== Mus musculus Heme transporter HRG1 (Slc48a1) [Q9D8M3] ==

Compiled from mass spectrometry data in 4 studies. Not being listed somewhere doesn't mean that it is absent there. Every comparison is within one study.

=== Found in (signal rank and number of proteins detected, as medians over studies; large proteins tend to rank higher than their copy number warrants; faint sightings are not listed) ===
Pfa1 cells: rank 2600 of 4100 (1 study)

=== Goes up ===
anti-CD40 + IL-4 (40 h) vs naive [B cells purified from lymph nodes of adult C57BL/6 mice]: 2.9-fold (n=3)
Compound 27 Elovl1 inhibitor (7 days) vs vehicle [membrane fraction of bone marrow cells from INR leukemic mice co-cultured with bone marrow endothelial cells]: 2-fold (n=3)

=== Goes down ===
Ndufs4 knockout vs non-targeting control [allograft tumors of mouse melanoma cells grown in C57BL/6 mice]: 1.4-fold (n=4)